**Mus musculus Major urinary protein 7 (Mup7) [L7MUC7]**

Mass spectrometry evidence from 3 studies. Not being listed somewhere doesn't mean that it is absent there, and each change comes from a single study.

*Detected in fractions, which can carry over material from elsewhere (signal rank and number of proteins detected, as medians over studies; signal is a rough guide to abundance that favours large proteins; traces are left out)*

blood serum, VLDL; no. 37 of 960 (1 study)
blood serum, LDL; no. 52 of 400 (1 study)
blood serum, HDL; no. 81 of 610 (1 study)
blood serum, depleted of abundant proteins; no. 160 of 570 (1 study)

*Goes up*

blood plasma of male C57BL/6J mice | endurance exercise vs no exercise, both on a high-fat diet | 2.3x (n=11)

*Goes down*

blood plasma of male C57BL/6J mice | high-fat diet vs chow diet, both without exercise | 2.2x (n=11)
liver tissue of adult male C57BL/6N mice on a chow diet | IMT vs vehicle, both on a chow diet | 3.2x (n=3)
ultrapure mitochondria isolated from liver of adult male C57BL/6N mice on a chow diet | IMT vs vehicle, both on a chow diet | 2.4x (n=3)